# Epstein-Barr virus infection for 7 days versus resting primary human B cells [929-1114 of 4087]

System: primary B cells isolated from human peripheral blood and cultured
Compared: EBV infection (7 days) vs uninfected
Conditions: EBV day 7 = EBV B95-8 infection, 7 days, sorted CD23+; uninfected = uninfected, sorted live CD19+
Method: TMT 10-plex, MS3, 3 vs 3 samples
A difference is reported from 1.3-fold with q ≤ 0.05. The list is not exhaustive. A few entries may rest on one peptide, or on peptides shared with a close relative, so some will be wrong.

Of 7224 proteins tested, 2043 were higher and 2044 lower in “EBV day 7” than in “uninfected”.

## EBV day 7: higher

| Gene | Name | Fold change | Replicates agreeing | q |
| --- | --- | --- | --- | --- |
| LARP4 | La-related protein 4 | 3× | 3/3 | 0.002 |
| PROSER1 | Proline and serine-rich protein 1 | 3× | 3/3 | 0.0006 |
| TIMM8B | Mitochondrial import inner membrane translocase subunit Tim8 B | 3× | 3/3 | 0.002 |
| PRORP | Mitochondrial ribonuclease P catalytic subunit | 3× | 3/3 | 0.0003 |
| PDIA5 | Protein disulfide-isomerase A5 | 3× | 3/3 | 0.001 |
| SRR | Serine racemase | 3× | 3/3 | 0.0008 |
| TTF2 | Transcription termination factor 2 | 3× | 3/3 | 0.0001 |
| RAD18 | E3 ubiquitin-protein ligase RAD18 | 3× | 3/3 | 0.0002 |
| PSMB7 | Proteasome subunit beta type-7 | 3× | 3/3 | 0.001 |
| MATK | Megakaryocyte-associated tyrosine-protein kinase | 3× | 2/2 | 0.004 |
| CD63 | CD63 antigen | 3× | 3/3 | 0.006 |
| TTC21B | Tetratricopeptide repeat protein 21B | 3× | 2/2 | 0.009 |
| RTN3 | Reticulon-3 | 3× | 3/3 | 0.009 |
| CLIC6 | Chloride intracellular channel protein 6 | 3× | 3/3 | 0.002 |
| CPOX | Oxygen-dependent coproporphyrinogen-III oxidase, mitochondrial | 3× | 3/3 | 0.0002 |
| GRPEL2 | GrpE protein homolog 2, mitochondrial | 3× | 2/2 | 0.005 |
| IER5 | Immediate early response gene 5 protein | 3× | 2/2 | 0.007 |
| IRF7 | Interferon regulatory factor 7 | 3× | 3/3 | 0.001 |
| CABLES1 | CDK5 and ABL1 enzyme substrate 1 | 3× | 2/2 | 0.008 |
| NME1 | Nucleoside diphosphate kinase A | 3× | 3/3 | 0.0009 |
| IRF4 | Interferon regulatory factor 4 | 3× | 3/3 | 0.0002 |
| PTEN | Phosphatidylinositol 3,4,5-trisphosphate 3-phosphatase and dual-specificity protein phosphatase PTEN | 3× | 3/3 | 0.0002 |
| UGT8 | 2-hydroxyacylsphingosine 1-beta-galactosyltransferase | 2.9× | 2/2 | 0.01 |
| EI24 | Etoposide-induced protein 2.4 homolog | 2.9× | 3/3 | 0.002 |
| AKAP12 | A-kinase anchor protein 12 | 2.9× | 3/3 | 0.005 |
| CCDC88A | Girdin | 2.9× | 3/3 | 0.0001 |
| TEC | Tyrosine-protein kinase Tec | 2.9× | 3/3 | 0.0002 |
| LRRC58 | Leucine-rich repeat-containing protein 58 | 2.9× | 3/3 | 0.0005 |
| LIG1 | DNA ligase 1 | 2.9× | 3/3 | 0.0001 |
| MPP1 | 55 kDa erythrocyte membrane protein | 2.9× | 3/3 | 0.0004 |
| RBM47 | RNA-binding protein 47 | 2.9× | 3/3 | 0.006 |
| H1-1 | Histone H1.1 | 2.9× | 3/3 | 0.005 |
| DNAAF5 | Dynein axonemal assembly factor 5 | 2.9× | 3/3 | 0.0001 |
| TBC1D4 | TBC1 domain family member 4 | 2.9× | 3/3 | 0.0008 |
| MAD2L1 | Mitotic spindle assembly checkpoint protein MAD2A | 2.9× | 3/3 | 0.0003 |
| NUFIP2 | FMR1-interacting protein NUFIP2 | 2.9× | 3/3 | 0.0004 |
| ZBED4 | Zinc finger BED domain-containing protein 4 | 2.9× | 2/2 | 0.009 |
| FASTKD3 | FAST kinase domain-containing protein 3, mitochondrial | 2.9× | 3/3 | 0.004 |
| MTERF3 | Transcription termination factor 3, mitochondrial | 2.9× | 3/3 | 0.0007 |
| C8orf33 | UPF0488 protein C8orf33 | 2.9× | 3/3 | 0.0004 |
| AMMECR1 | Nuclear protein AMMECR1 | 2.9× | 3/3 | 0.002 |
| ENOSF1 | Mitochondrial enolase superfamily member 1 | 2.9× | 3/3 | 0.001 |
| LRRC59 | Leucine-rich repeat-containing protein 59 | 2.9× | 3/3 | 0.0004 |
| HMGB3 | High mobility group protein B3 | 2.9× | 3/3 | 0.009 |
| ARHGAP19 | Rho GTPase-activating protein 19 | 2.9× | 2/2 | 0.03 |
| RAB20 | Ras-related protein Rab-20 | 2.9× | 2/2 | 0.007 |
| SMYD2 | N-lysine methyltransferase SMYD2 | 2.9× | 3/3 | 0.0007 |
| IP6K2 | Inositol hexakisphosphate kinase 2 | 2.9× | 2/2 | 0.02 |
| POLD3 | DNA polymerase delta subunit 3 | 2.9× | 3/3 | 0.0003 |
| RAB33A | Ras-related protein Rab-33A | 2.9× | 3/3 | 0.006 |
| TRAP1 | Heat shock protein 75 kDa, mitochondrial | 2.9× | 3/3 | 0.0001 |
| AMD1 | S-adenosylmethionine decarboxylase proenzyme | 2.8× | 3/3 | 0.003 |
| ADAM9 | Disintegrin and metalloproteinase domain-containing protein 9 | 2.8× | 3/3 | 0.005 |
| DBN1 | Drebrin | 2.8× | 3/3 | 0.02 |
| SEC24D | Protein transport protein Sec24D | 2.8× | 3/3 | 0.0002 |
| ECD | Protein ecdysoneless homolog | 2.8× | 3/3 | 0.002 |
| TTI2 | TELO2-interacting protein 2 | 2.8× | 3/3 | 0.0003 |
| TESC | Calcineurin B homologous protein 3 | 2.8× | 2/2 | 0.02 |
| FASTKD1 | FAST kinase domain-containing protein 1, mitochondrial | 2.8× | 3/3 | 0.003 |
| MIS18BP1 | Mis18-binding protein 1 | 2.8× | 3/3 | 0.002 |
| IFT81 | Intraflagellar transport protein 81 homolog | 2.8× | 2/2 | 0.002 |
| DGKE | Diacylglycerol kinase epsilon | 2.8× | 3/3 | 0.0007 |
| KDM5D | Lysine-specific demethylase 5D | 2.8× | 2/2 | 0.002 |
| ATXN1 | Ataxin-1 | 2.8× | 3/3 | 0.002 |
| VRK2 | Serine/threonine-protein kinase VRK2 | 2.8× | 3/3 | 0.0004 |
| LTV1 | Protein LTV1 homolog | 2.8× | 3/3 | 0.0004 |
| LARP1B | La-related protein 1B | 2.8× | 3/3 | 0.01 |
| ERO1B | ERO1-like protein beta | 2.8× | 2/2 | 0.01 |
| SLAMF1 | Signaling lymphocytic activation molecule | 2.8× | 3/3 | 0.0007 |
| CENPT | Centromere protein T | 2.8× | 3/3 | 0.004 |
| MAGED1 | Melanoma-associated antigen D1 | 2.8× | 3/3 | 0.006 |
| ERAL1 | GTPase Era, mitochondrial | 2.8× | 3/3 | 0.001 |
| TLR7 | Toll-like receptor 7 | 2.8× | 3/3 | 0.0008 |
| PSMG1 | Proteasome assembly chaperone 1 | 2.8× | 3/3 | 0.01 |
| EYA3 | Protein phosphatase EYA3 | 2.8× | 3/3 | 0.0006 |
| PLS1 | Plastin-1 | 2.8× | 2/2 | 0.003 |
| PIK3R6 | Phosphoinositide 3-kinase regulatory subunit 6 | 2.8× | 2/2 | 0.007 |
| BSG | Basigin | 2.8× | 3/3 | 0.003 |
| POMK | Protein O-mannose kinase | 2.8× | 3/3 | 0.003 |
| REEP4 | Receptor expression-enhancing protein 4 | 2.7× | 3/3 | 0.0008 |
| NDUFAF4 | NADH dehydrogenase [ubiquinone] 1 alpha subcomplex assembly factor 4 | 2.7× | 3/3 | 0.002 |
| ALDH18A1 | Delta-1-pyrroline-5-carboxylate synthase | 2.7× | 3/3 | 0.0003 |
| ATP2A2 | Sarcoplasmic/endoplasmic reticulum calcium ATPase 2 | 2.7× | 3/3 | 0.0001 |
| SACS | Sacsin | 2.7× | 3/3 | 0.0003 |
| CACYBP | Calcyclin-binding protein | 2.7× | 3/3 | 0.0001 |
| EEF1AKMT1 | EEF1A lysine methyltransferase 1 | 2.7× | 3/3 | 0.002 |
| MARCKSL1 | MARCKS-related protein | 2.7× | 3/3 | 0.0002 |
| MTMR2 | Phosphatidylinositol-3,5-bisphosphate 3-phosphatase MTMR2 | 2.7× | 2/2 | 0.01 |
| MID1IP1 | Mid1-interacting protein 1 | 2.7× | 2/2 | 0.01 |
| KDM5C | Lysine-specific demethylase 5C | 2.7× | 3/3 | 0.0006 |
| PSME3 | Proteasome activator complex subunit 3 | 2.7× | 3/3 | 0.0004 |
| GCSAM | Germinal center-associated signaling and motility protein | 2.7× | 2/2 | 0.007 |
| ZNG1A | Zinc-regulated GTPase metalloprotein activator 1A | 2.7× | 3/3 | 0.0007 |

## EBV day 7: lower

| Gene | Protein name | Fold change | Replicates agreeing | q |
| --- | --- | --- | --- | --- |
| CCDC127 | Coiled-coil domain-containing protein 127 | 2.4× | 3/3 | 0.001 |
| BASP1 | Brain acid soluble protein 1 | 2.4× | 3/3 | 0.0003 |
| CENPB | Major centromere autoantigen B | 2.4× | 3/3 | 0.0002 |
| CAPZA1 | F-actin-capping protein subunit alpha-1 | 2.4× | 3/3 | 0.0007 |
| KYAT1 | Kynurenine--oxoglutarate transaminase 1 | 2.4× | 3/3 | 0.001 |
| C1orf198 | Uncharacterized protein C1orf198 | 2.4× | 3/3 | 0.005 |
| KDM4B | Lysine-specific demethylase 4B | 2.4× | 3/3 | 0.0003 |
| CDK14 | Cyclin-dependent kinase 14 | 2.4× | 3/3 | 0.001 |
| TANGO2 | Transport and Golgi organization protein 2 homolog | 2.4× | 3/3 | 0.002 |
| RAPH1 | Ras-associated and pleckstrin homology domains-containing protein 1 | 2.4× | 3/3 | 0.0006 |
| CLK1 | Dual specificity protein kinase CLK1 | 2.4× | 3/3 | 0.0005 |
| ACSF2 | Medium-chain acyl-CoA ligase ACSF2, mitochondrial | 2.4× | 3/3 | 0.0003 |
| NHEJ1 | Non-homologous end-joining factor 1 | 2.4× | 2/2 | 0.009 |
| IRF8 | Interferon regulatory factor 8 | 2.4× | 3/3 | 0.0002 |
| SCLY | Selenocysteine lyase | 2.4× | 3/3 | 0.0004 |
| TRAPPC9 | Trafficking protein particle complex subunit 9 | 2.4× | 3/3 | 0.0002 |
| MBD1 | Methyl-CpG-binding domain protein 1 | 2.4× | 3/3 | 0.0001 |
| PDE4B | 3',5'-cyclic-AMP phosphodiesterase 4B | 2.4× | 2/2 | 0.003 |
| LCOR | Ligand-dependent corepressor | 2.4× | 3/3 | 0.0006 |
| WDR44 | WD repeat-containing protein 44 | 2.4× | 3/3 | 0.0005 |
| CNDP2 | Cytosolic non-specific dipeptidase | 2.4× | 3/3 | 0.0001 |
| ZNF581 | Zinc finger protein 581 | 2.4× | 3/3 | 0.0009 |
| ABI1 | Abl interactor 1 | 2.4× | 3/3 | 0.0003 |
| TBC1D17 | TBC1 domain family member 17 | 2.4× | 3/3 | 0.0004 |
| PPP3CC | Serine/threonine-protein phosphatase 2B catalytic subunit gamma isoform | 2.4× | 2/2 | 0.003 |
| ACSF3 | Malonate--CoA ligase ACSF3, mitochondrial | 2.4× | 3/3 | 0.0005 |
| MDM4 | Protein Mdm4 | 2.4× | 3/3 | 0.001 |
| NAXD | ATP-dependent (S)-NAD(P)H-hydrate dehydratase | 2.4× | 3/3 | 0.0004 |
| CTCF | Transcriptional repressor CTCF | 2.4× | 3/3 | 0.0001 |
| SDHA | Succinate dehydrogenase [ubiquinone] flavoprotein subunit, mitochondrial | 2.4× | 3/3 | 0.003 |
| DBNL | Drebrin-like protein | 2.4× | 3/3 | 0.0002 |
| MAP1S | Microtubule-associated protein 1S | 2.4× | 3/3 | 0.0002 |
| C1orf174 | UPF0688 protein C1orf174 | 2.4× | 2/2 | 0.002 |
| MLYCD | Malonyl-CoA decarboxylase, mitochondrial | 2.4× | 3/3 | 0.0002 |
| DSN1 | Kinetochore-associated protein DSN1 homolog | 2.4× | 3/3 | 0.0002 |
| TTC7A | Tetratricopeptide repeat protein 7A | 2.4× | 3/3 | 0.0004 |
| BCKDHB | 2-oxoisovalerate dehydrogenase subunit beta, mitochondrial | 2.4× | 3/3 | 0.0008 |
| ABCD1 | ATP-binding cassette sub-family D member 1 | 2.4× | 2/2 | 0.02 |
| CORO1A | Coronin-1A | 2.4× | 3/3 | 0.0001 |
| FCHO1 | F-BAR domain only protein 1 | 2.4× | 3/3 | 0.0003 |
| RUBCNL | Protein associated with UVRAG as autophagy enhancer | 2.4× | 2/2 | 0.01 |
| MOB4 | MOB-like protein phocein | 2.4× | 3/3 | 0.0008 |
| APMAP | Adipocyte plasma membrane-associated protein | 2.4× | 3/3 | 0.0002 |
| SOS2 | Son of sevenless homolog 2 | 2.4× | 3/3 | 0.002 |
| KICS2 | KICSTOR subunit 2 | 2.4× | 3/3 | 0.0006 |
| ZNF606 | Zinc finger protein 606 | 2.4× | 2/2 | 0.004 |
| FCSK | L-fucose kinase | 2.4× | 3/3 | 0.006 |
| LYPLAL1 | Lysophospholipase-like protein 1 | 2.4× | 3/3 | 0.0006 |
| GMEB2 | Glucocorticoid modulatory element-binding protein 2 | 2.4× | 3/3 | 0.002 |
| EML3 | Echinoderm microtubule-associated protein-like 3 | 2.4× | 3/3 | 0.0002 |
| SGSH | N-sulphoglucosamine sulphohydrolase | 2.4× | 3/3 | 0.0007 |
| LANCL1 | Glutathione S-transferase LANCL1 | 2.4× | 3/3 | 0.0002 |
| PGGT1B | Geranylgeranyl transferase type-1 subunit beta | 2.4× | 3/3 | 0.0003 |
| RFX1 | MHC class II regulatory factor RFX1 | 2.4× | 3/3 | 0.0003 |
| NSL1 | Kinetochore-associated protein NSL1 homolog | 2.4× | 3/3 | 0.0006 |
| SP110 | Sp110 nuclear body protein | 2.3× | 3/3 | 0.0003 |
| YWHAB | 14-3-3 protein beta/alpha | 2.3× | 3/3 | 0.0008 |
| SCRN2 | Secernin-2 | 2.3× | 3/3 | 0.001 |
| FBXW11 | F-box/WD repeat-containing protein 11 | 2.3× | 3/3 | 0.001 |
| RRM2B | Ribonucleoside-diphosphate reductase subunit M2 B | 2.3× | 3/3 | 0.0003 |
| NME3 | Nucleoside diphosphate kinase 3 | 2.3× | 3/3 | 0.001 |
| MTM1 | Myotubularin | 2.3× | 3/3 | 0.0004 |
| NAGK | N-acetyl-D-glucosamine kinase | 2.3× | 3/3 | 0.0002 |
| ITPR1 | Inositol 1,4,5-trisphosphate-gated calcium channel ITPR1 | 2.3× | 3/3 | 0.0001 |
| B3GLCT | Beta-1,3-glucosyltransferase | 2.3× | 3/3 | 0.03 |
| GRK5 | G protein-coupled receptor kinase 5 | 2.3× | 3/3 | 0.0003 |
| LEMD2 | LEM domain-containing protein 2 | 2.3× | 3/3 | 0.0009 |
| PIKFYVE | 1-phosphatidylinositol 3-phosphate 5-kinase | 2.3× | 3/3 | 0.0003 |
| PFKFB2 | 6-phosphofructo-2-kinase/fructose-2,6-bisphosphatase 2 | 2.3× | 3/3 | 0.003 |
| ZFX | Zinc finger X-chromosomal protein | 2.3× | 3/3 | 0.002 |
| SH3BP1 | SH3 domain-binding protein 1 | 2.3× | 3/3 | 0.0002 |
| CDC42SE1 | CDC42 small effector protein 1 | 2.3× | 2/2 | 0.009 |
| SIGLEC10 | Sialic acid-binding Ig-like lectin 10 | 2.3× | 2/2 | 0.03 |
| GABPA | GA-binding protein alpha chain | 2.3× | 3/3 | 0.0002 |
| PPP3CA | Protein phosphatase 3 catalytic subunit alpha | 2.3× | 3/3 | 0.0001 |
| COQ10B | Coenzyme Q-binding protein COQ10 homolog B, mitochondrial | 2.3× | 3/3 | 0.02 |
| ICOSLG | ICOS ligand | 2.3× | 3/3 | 0.001 |
| TMEM106A | Transmembrane protein 106A | 2.3× | 3/3 | 0.004 |
| MEN1 | Menin | 2.3× | 3/3 | 0.0003 |
| C2orf42 | Uncharacterized protein C2orf42 | 2.3× | 2/2 | 0.005 |
| BLK | Tyrosine-protein kinase Blk | 2.3× | 3/3 | 0.001 |
| ABHD17B | Alpha/beta hydrolase domain-containing protein 17B | 2.3× | 2/2 | 0.02 |
| UHRF2 | E3 ubiquitin-protein ligase UHRF2 | 2.3× | 3/3 | 0.0002 |
| ASAH1 | Acid ceramidase | 2.3× | 3/3 | 0.002 |
| RABEP2 | Rab GTPase-binding effector protein 2 | 2.3× | 3/3 | 0.0004 |
| MBD4 | Methyl-CpG-binding domain protein 4 | 2.3× | 3/3 | 0.0003 |
| PLEKHM3 | Pleckstrin homology domain-containing family M member 3 | 2.3× | 2/2 | 0.02 |
| HAGH | Hydroxyacylglutathione hydrolase, mitochondrial | 2.3× | 3/3 | 0.002 |
| UIMC1 | BRCA1-A complex subunit RAP80 | 2.3× | 3/3 | 0.0003 |
| LSP1 | Lymphocyte-specific protein 1 | 2.3× | 3/3 | 0.0002 |
| RAP2C | Ras-related protein Rap-2c | 2.3× | 3/3 | 0.003 |
| KYNU | Kynureninase | 2.3× | 3/3 | 0.0003 |
| RABGAP1L | Rab GTPase-activating protein 1-like | 2.3× | 3/3 | 0.0002 |